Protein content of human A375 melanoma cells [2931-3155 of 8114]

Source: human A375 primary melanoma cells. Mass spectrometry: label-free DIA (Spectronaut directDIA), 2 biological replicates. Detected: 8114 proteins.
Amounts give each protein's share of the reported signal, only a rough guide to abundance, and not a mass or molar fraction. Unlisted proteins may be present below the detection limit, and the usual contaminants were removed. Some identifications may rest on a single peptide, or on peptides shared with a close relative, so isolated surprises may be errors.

WASHC4 (WASH complex subunit 4) [Q2M389]: 45 ppm; PIK3C3 (Phosphatidylinositol 3-kinase catalytic subunit type 3) [Q8NEB9]: 45 ppm; PDLIM5 (PDZ and LIM domain protein 5) [Q96HC4]: 45 ppm; NCOA1 (Nuclear receptor coactivator 1) [Q15788]: 45 ppm; CCDC86 (Coiled-coil domain-containing protein 86) [Q9H6F5]: 45 ppm; PTPN12 (Tyrosine-protein phosphatase non-receptor type 12) [Q05209]: 45 ppm; DNAL4 (Dynein axonemal light chain 4) [O96015]: 45 ppm; SF3A2 (Splicing factor 3A subunit 2) [Q15428]: 45 ppm; LAMB1 (Laminin subunit beta-1) [P07942]: 45 ppm; PLRG1 (Pleiotropic regulator 1) [O43660]: 45 ppm; PRKRA (Interferon-inducible double-stranded RNA-dependent protein kinase activator A) [O75569]: 45 ppm.
TXLNG (Gamma-taxilin) [Q9NUQ3]: 45 ppm; IBA57 (Iron-sulfur cluster assembly factor IBA57, mitochondrial) [Q5T440]: 45 ppm; ELMO1 (Engulfment and cell motility protein 1) [Q92556]: 45 ppm; DHRS11 (Dehydrogenase/reductase SDR family member 11) [Q6UWP2]: 45 ppm; POLR3C (DNA-directed RNA polymerase III subunit RPC3) [Q9BUI4]: 45 ppm; UCK2 (Uridine-cytidine kinase 2) [Q9BZX2]: 45 ppm; SDF2L1 (Stromal cell-derived factor 2-like protein 1) [Q9HCN8]: 45 ppm; MTFR1L (Mitochondrial fission regulator 1-like) [Q9H019]: 45 ppm; POLR1E (DNA-directed RNA polymerase I subunit RPA49) [Q9GZS1]: 45 ppm; GEMIN6 (Gem-associated protein 6) [Q8WXD5]: 45 ppm; AGL (Glycogen debranching enzyme) [P35573]: 45 ppm.
DIS3L2 (DIS3-like exonuclease 2) [Q8IYB7]: 45 ppm; PARVA (Alpha-parvin) [Q9NVD7]: 45 ppm; VPS33B (Vacuolar protein sorting-associated protein 33B) [Q9H267]: 45 ppm; MRTFB (Myocardin-related transcription factor B) [Q9ULH7]: 45 ppm; PHC3 (Polyhomeotic-like protein 3) [Q8NDX5]: 45 ppm; RNF31 (E3 ubiquitin-protein ligase RNF31) [Q96EP0]: 45 ppm; SMARCD1 (SWI/SNF-related matrix-associated actin-dependent regulator of chromatin subfamily D member 1) [Q96GM5]: 45 ppm; NUP188 (Nucleoporin NUP188) [Q5SRE5]: 45 ppm; ISY1 (Pre-mRNA-splicing factor ISY1 homolog) [Q9ULR0]: 45 ppm; EHHADH (Peroxisomal bifunctional enzyme) [Q08426]: 45 ppm; PEX11B (Peroxisomal membrane protein 11B) [O96011]: 45 ppm.
LNPEP (Leucyl-cystinyl aminopeptidase) [Q9UIQ6]: 45 ppm; AKAP9 (A-kinase anchor protein 9) [Q99996]: 45 ppm; GOLIM4 (Golgi integral membrane protein 4) [O00461]: 45 ppm; ERCC1 (DNA excision repair protein ERCC-1) [P07992]: 44 ppm; NME3 (Nucleoside diphosphate kinase 3) [Q13232]: 44 ppm; PIP4K2C (Phosphatidylinositol 5-phosphate 4-kinase type-2 gamma) [Q8TBX8]: 44 ppm; SMC4 (Structural maintenance of chromosomes protein 4) [Q9NTJ3]: 44 ppm; CMTR1 (Cap-specific mRNA (nucleoside-2'-O-)-methyltransferase 1) [Q8N1G2]: 44 ppm; DPCD (Protein DPCD) [Q9BVM2]: 44 ppm; ABI2 (Abl interactor 2) [Q9NYB9]: 44 ppm; ZC3H4 (Zinc finger CCCH domain-containing protein 4) [Q9UPT8]: 44 ppm.
ARFGAP3 (ADP-ribosylation factor GTPase-activating protein 3) [Q9NP61]: 44 ppm; TAF7 (Transcription initiation factor TFIID subunit 7) [Q15545]: 44 ppm; SNRPB2 (U2 small nuclear ribonucleoprotein B'') [P08579]: 44 ppm; RB1 (Retinoblastoma-associated protein) [P06400]: 44 ppm; VCPIP1 (Deubiquitinating protein VCPIP1) [Q96JH7]: 44 ppm; METTL26 (Methyltransferase-like 26) [Q96S19]: 44 ppm; CISD1 (CDGSH iron-sulfur domain-containing protein 1) [Q9NZ45]: 44 ppm; RBMXL1 (RNA binding motif protein, X-linked-like-1) [Q96E39]: 44 ppm; VPS11 (Vacuolar protein sorting-associated protein 11 homolog) [Q9H270]: 44 ppm; MRPL44 (Large ribosomal subunit protein mL44) [Q9H9J2]: 44 ppm; CNOT2 (CCR4-NOT transcription complex subunit 2) [Q9NZN8]: 44 ppm.
MT-ATP6 (ATP synthase F(0) complex subunit a) [P00846]: 44 ppm; DNPH1 (5-hydroxymethyl-dUMP N-hydrolase) [O43598]: 44 ppm; TTI1 (TELO2-interacting protein 1 homolog) [O43156]: 44 ppm; MBOAT7 (Membrane-bound acylglycerophosphatidylinositol O-acyltransferase MBOAT7) [Q96N66]: 44 ppm; RCN3 (Reticulocalbin-3) [Q96D15]: 44 ppm; MICALL1 (MICAL-like protein 1) [Q8N3F8]: 44 ppm; XPO4 (Exportin-4) [Q9C0E2]: 44 ppm; CEPT1 (Choline/ethanolaminephosphotransferase 1) [Q9Y6K0]: 44 ppm; ASAH1 (Acid ceramidase) [Q13510]: 44 ppm; UBL7 (Ubiquitin-like protein 7) [Q96S82]: 44 ppm; ABHD11 (sn-1-specific diacylglycerol lipase ABHD11) [Q8NFV4]: 44 ppm.
VGF (Neurosecretory protein VGF) [O15240]: 44 ppm; ATF7IP (Activating transcription factor 7-interacting protein 1) [Q6VMQ6]: 44 ppm; TMEM30A (Cell cycle control protein 50A) [Q9NV96]: 44 ppm; GTPBP1 (GTP-binding protein 1) [O00178]: 44 ppm; POLR2L (DNA-directed RNA polymerases I, II, and III subunit RPABC5) [P62875]: 44 ppm; LDAH (Lipid droplet-associated hydrolase) [Q9H6V9]: 44 ppm; PPM1A (Protein phosphatase 1A) [P35813]: 44 ppm; PALM2AKAP2 (PALM2-AKAP2 fusion protein) [Q9Y2D5]: 44 ppm; DCP1A (mRNA-decapping enzyme 1A) [Q9NPI6]: 44 ppm; OSGEP (tRNA N6-adenosine threonylcarbamoyltransferase) [Q9NPF4]: 44 ppm; POP5 (Ribonuclease P/MRP protein subunit POP5) [Q969H6]: 43 ppm.
GDAP1 (Ganglioside-induced differentiation-associated protein 1) [Q8TB36]: 43 ppm; RBBP9 (Serine hydrolase RBBP9) [O75884]: 43 ppm; ERLEC1 (Endoplasmic reticulum lectin 1) [Q96DZ1]: 43 ppm; HBS1L (HBS1-like protein) [Q9Y450]: 43 ppm; RBMS1 (RNA-binding motif, single-stranded-interacting protein 1) [P29558]: 43 ppm; ACYP1 (Acylphosphatase-1) [P07311]: 43 ppm; WDR17 (WD repeat-containing protein 17) [Q8IZU2]: 43 ppm; RBM27 (RNA-binding protein 27) [Q9P2N5]: 43 ppm; WASHC5 (WASH complex subunit 5) [Q12768]: 43 ppm; WIPI2 (WD repeat domain phosphoinositide-interacting protein 2) [Q9Y4P8]: 43 ppm; PSME3IP1 (PSME3-interacting protein) [Q9GZU8]: 43 ppm.
SEC14L2 (SEC14-like protein 2) [O76054]: 43 ppm; MYADM (Myeloid-associated differentiation marker) [Q96S97]: 43 ppm; CHMP4A (Charged multivesicular body protein 4a) [Q9BY43]: 43 ppm; ATP6V1D (V-type proton ATPase subunit D) [Q9Y5K8]: 43 ppm; THOC5 (THO complex subunit 5) [Q13769]: 43 ppm; UNG (Uracil-DNA glycosylase) [P13051]: 43 ppm; CC2D1A (Coiled-coil and C2 domain-containing protein 1A) [Q6P1N0]: 43 ppm; TUBA1C (Tubulin alpha-1C chain) [Q9BQE3]: 43 ppm; RBM28 (RNA-binding protein 28) [Q9NW13]: 43 ppm; ARK2N (Protein ARK2N) [Q96B23]: 43 ppm; TXNL4A (Thioredoxin-like protein 4A) [P83876]: 43 ppm.
GNA13 (Guanine nucleotide-binding protein subunit alpha-13) [Q14344]: 43 ppm; LARS2 (Leucine--tRNA ligase, mitochondrial) [Q15031]: 43 ppm; GTF2B (Transcription initiation factor IIB) [Q00403]: 43 ppm; GLTP (Glycolipid transfer protein) [Q9NZD2]: 43 ppm; UCK1 (Uridine-cytidine kinase 1) [Q9HA47]: 43 ppm; CTH (Cystathionine gamma-lyase) [P32929]: 43 ppm; RRM1 (Ribonucleoside-diphosphate reductase large subunit) [P23921]: 43 ppm; MIA3 (Transport and Golgi organization protein 1 homolog) [Q5JRA6]: 43 ppm; PEX6 (Peroxisomal ATPase PEX6) [Q13608]: 43 ppm; PPP1R2 (Protein phosphatase inhibitor 2) [P41236]: 43 ppm; VPS36 (Vacuolar protein-sorting-associated protein 36) [Q86VN1]: 43 ppm.
WIPI1 (WD repeat domain phosphoinositide-interacting protein 1) [Q5MNZ9]: 43 ppm; PREB (Guanine nucleotide-exchange factor SEC12) [Q9HCU5]: 43 ppm; ALG5 (Dolichyl-phosphate beta-glucosyltransferase) [Q9Y673]: 43 ppm; PARP4 (Protein mono-ADP-ribosyltransferase PARP4) [Q9UKK3]: 43 ppm; SPG21 (Maspardin) [Q9NZD8]: 43 ppm; FMC1 (Protein FMC1 homolog) [Q96HJ9]: 43 ppm; NEK7 (Serine/threonine-protein kinase Nek7) [Q8TDX7]: 43 ppm; PCYT1A (Choline-phosphate cytidylyltransferase A) [P49585]: 43 ppm; TBC1D5 (TBC1 domain family member 5) [Q92609]: 43 ppm; DHX38 (Pre-mRNA-splicing factor ATP-dependent RNA helicase PRP16) [Q92620]: 42 ppm; AIDA (Axin interactor, dorsalization-associated protein) [Q96BJ3]: 42 ppm.
CEBPE (CCAAT/enhancer-binding protein epsilon) [Q15744]: 42 ppm; RPL39/RPL39P5 (Large ribosomal subunit protein eL39) [P62891]: 42 ppm; ME1 (NADP-dependent malic enzyme) [P48163]: 42 ppm; TRMT6 (tRNA (adenine(58)-N(1))-methyltransferase non-catalytic subunit TRM6) [Q9UJA5]: 42 ppm; OTULIN (Ubiquitin thioesterase otulin) [Q96BN8]: 42 ppm; MSH3 (DNA mismatch repair protein Msh3) [P20585]: 42 ppm; HDDC3 (Guanosine-3',5'-bis(diphosphate) 3'-pyrophosphohydrolase MESH1) [Q8N4P3]: 42 ppm; LRCH1 (Leucine-rich repeat and calponin homology domain-containing protein 1) [Q9Y2L9]: 42 ppm; SAR1B (Small COPII coat GTPase SAR1B) [Q9Y6B6]: 42 ppm; ITSN2 (Intersectin-2) [Q9NZM3]: 42 ppm; ATP6V1C1 (V-type proton ATPase subunit C 1) [P21283]: 42 ppm.
TRMT2A (tRNA (uracil-5-)-methyltransferase homolog A) [Q8IZ69]: 42 ppm; RRAGA (Ras-related GTP-binding protein A) [Q7L523]: 42 ppm; ACOX1 (Peroxisomal acyl-coenzyme A oxidase 1) [Q15067]: 42 ppm; LEO1 (RNA polymerase-associated protein LEO1) [Q8WVC0]: 42 ppm; TRIM65 (E3 ubiquitin-protein ligase TRIM65) [Q6PJ69]: 42 ppm; SFSWAP (Splicing factor, suppressor of white-apricot homolog) [Q12872]: 42 ppm; LSG1 (Large subunit GTPase 1 homolog) [Q9H089]: 42 ppm; MAIP1 (m-AAA protease-interacting protein 1, mitochondrial) [Q8WWC4]: 42 ppm; COG8 (Conserved oligomeric Golgi complex subunit 8) [Q96MW5]: 42 ppm; COG4 (Conserved oligomeric Golgi complex subunit 4) [Q9H9E3]: 42 ppm; ABCF3 (ATP-binding cassette sub-family F member 3) [Q9NUQ8]: 42 ppm.
SRBD1 (S1 RNA-binding domain-containing protein 1) [Q8N5C6]: 42 ppm; ABI1 (Abl interactor 1) [Q8IZP0]: 42 ppm; YIPF5 (Protein YIPF5) [Q969M3]: 42 ppm; RSF1 (Remodeling and spacing factor 1) [Q96T23]: 42 ppm; CPD (Carboxypeptidase D) [O75976]: 42 ppm; PLBD2 (Putative phospholipase B-like 2) [Q8NHP8]: 42 ppm; TBC1D9B (TBC1 domain family member 9B) [Q66K14]: 42 ppm; MRPS21 (Small ribosomal subunit protein bS21m) [P82921]: 42 ppm; MRPL20 (Large ribosomal subunit protein bL20m) [Q9BYC9]: 42 ppm; PSMB9 (Proteasome subunit beta type-9) [P28065]: 42 ppm; USP19 (Ubiquitin carboxyl-terminal hydrolase 19) [O94966]: 42 ppm.
TMEM70 (Transmembrane protein 70, mitochondrial) [Q9BUB7]: 42 ppm; PER1 (Period circadian protein homolog 1) [O15534]: 42 ppm; STX12 (Syntaxin-12) [Q86Y82]: 42 ppm; VMA21 (Vacuolar ATPase assembly integral membrane protein VMA21) [Q3ZAQ7]: 42 ppm; MTHFS (5-formyltetrahydrofolate cyclo-ligase) [P49914]: 42 ppm; CCDC22 (Coiled-coil domain-containing protein 22) [O60826]: 41 ppm; PITRM1 (Presequence protease, mitochondrial) [Q5JRX3]: 41 ppm; CBL (E3 ubiquitin-protein ligase CBL) [P22681]: 41 ppm; SLC35A4 (SLC35A4 upstream open reading frame protein) [L0R6Q1]: 41 ppm; RWDD1 (RWD domain-containing protein 1) [Q9H446]: 41 ppm; PRCP (Lysosomal Pro-X carboxypeptidase) [P42785]: 41 ppm.
NFIB (Nuclear factor 1 B-type) [O00712]: 41 ppm; RBCK1 (RanBP-type and C3HC4-type zinc finger-containing protein 1) [Q9BYM8]: 41 ppm; MZT2B (Mitotic-spindle organizing protein 2B) [Q6NZ67]: 41 ppm; RAP1A (Ras-related protein Rap-1A) [P62834]: 41 ppm; RALA (Ras-related protein Ral-A) [P11233]: 41 ppm; CNPY3 (Protein canopy homolog 3) [Q9BT09]: 41 ppm; ACP6 (Lysophosphatidic acid phosphatase type 6) [Q9NPH0]: 41 ppm; CC2D1B (Coiled-coil and C2 domain-containing protein 1B) [Q5T0F9]: 41 ppm; POP7 (Ribonuclease P protein subunit p20) [O75817]: 41 ppm; OXSM (3-oxoacyl-[acyl-carrier-protein] synthase, mitochondrial) [Q9NWU1]: 41 ppm; TGOLN2 (Trans-Golgi network integral membrane protein 2) [O43493]: 41 ppm.
STRN4 (Striatin-4) [Q9NRL3]: 41 ppm; SRPK1 (SRSF protein kinase 1) [Q96SB4]: 41 ppm; POLR1A (DNA-directed RNA polymerase I subunit RPA1) [O95602]: 41 ppm; STX16 (Syntaxin-16) [O14662]: 41 ppm; INTS5 (Integrator complex subunit 5) [Q6P9B9]: 41 ppm; NDE1 (Nuclear distribution protein nudE homolog 1) [Q9NXR1]: 41 ppm; INF2 (Inverted formin-2) [Q27J81]: 41 ppm; DDB2 (DNA damage-binding protein 2) [Q92466]: 41 ppm; GID8 (Glucose-induced degradation protein 8 homolog) [Q9NWU2]: 41 ppm; NCAPG (Condensin complex subunit 3) [Q9BPX3]: 41 ppm; GPSM1 (G-protein-signaling modulator 1) [Q86YR5]: 41 ppm.
SP100 (Nuclear autoantigen Sp-100) [P23497]: 41 ppm; TGFA (Protransforming growth factor alpha) [P01135]: 41 ppm; RAB8A (Ras-related protein Rab-8A) [P61006]: 41 ppm; RIOX2 (Ribosomal oxygenase 2) [Q8IUF8]: 41 ppm; TRIM56 (E3 ubiquitin-protein ligase TRIM56) [Q9BRZ2]: 41 ppm; PON2 (Serum paraoxonase/arylesterase 2) [Q15165]: 41 ppm; WASHC3 (WASH complex subunit 3) [Q9Y3C0]: 40 ppm; BTAF1 (TATA-binding protein-associated factor 172) [O14981]: 40 ppm; SV2A (Synaptic vesicle glycoprotein 2A) [Q7L0J3]: 40 ppm; PANK4 (4'-phosphopantetheine phosphatase) [Q9NVE7]: 40 ppm; ARHGAP12 (Rho GTPase-activating protein 12) [Q8IWW6]: 40 ppm.
WASHC2C (WASH complex subunit 2C) [Q9Y4E1]: 40 ppm; PPP4R3B (Serine/threonine-protein phosphatase 4 regulatory subunit 3B) [Q5MIZ7]: 40 ppm; DCAF1 (DDB1- and CUL4-associated factor 1) [Q9Y4B6]: 40 ppm; PHF14 (PHD finger protein 14) [O94880]: 40 ppm; RHOQ (Rho-related GTP-binding protein RhoQ) [P17081]: 40 ppm; MVD (Diphosphomevalonate decarboxylase) [P53602]: 40 ppm; CLIP1 (CAP-Gly domain-containing linker protein 1) [P30622]: 40 ppm; ANK3 (Ankyrin-3) [Q12955]: 40 ppm; FUNDC2 (FUN14 domain-containing protein 2) [Q9BWH2]: 40 ppm; MTHFD1L (Monofunctional C1-tetrahydrofolate synthase, mitochondrial) [Q6UB35]: 40 ppm; PRKD2 (Serine/threonine-protein kinase D2) [Q9BZL6]: 40 ppm.
NCAPD2 (Condensin complex subunit 1) [Q15021]: 40 ppm; CHMP2B (Charged multivesicular body protein 2b) [Q9UQN3]: 40 ppm; CPS1 (Carbamoyl-phosphate synthase [ammonia], mitochondrial) [P31327]: 40 ppm; POGLUT3 (Protein O-glucosyltransferase 3) [Q7Z4H8]: 40 ppm; ABRAXAS2 (BRISC complex subunit Abraxas 2) [Q15018]: 40 ppm; ARPC1A (Actin-related protein 2/3 complex subunit 1A) [Q92747]: 40 ppm; RDH11 (Retinol dehydrogenase 11) [Q8TC12]: 40 ppm; TXN2 (Thioredoxin, mitochondrial) [Q99757]: 40 ppm; NCBP3 (Nuclear cap-binding protein subunit 3) [Q53F19]: 40 ppm; DOHH (Deoxyhypusine hydroxylase) [Q9BU89]: 40 ppm; ATG7 (Ubiquitin-like modifier-activating enzyme ATG7) [O95352]: 40 ppm.
LBR (Delta(14)-sterol reductase LBR) [Q14739]: 40 ppm; PDCD11 (Protein RRP5 homolog) [Q14690]: 40 ppm; STRN3 (Striatin-3) [Q13033]: 40 ppm; WASF2 (Actin-binding protein WASF2) [Q9Y6W5]: 40 ppm; AKAP8 (A-kinase anchor protein 8) [O43823]: 40 ppm.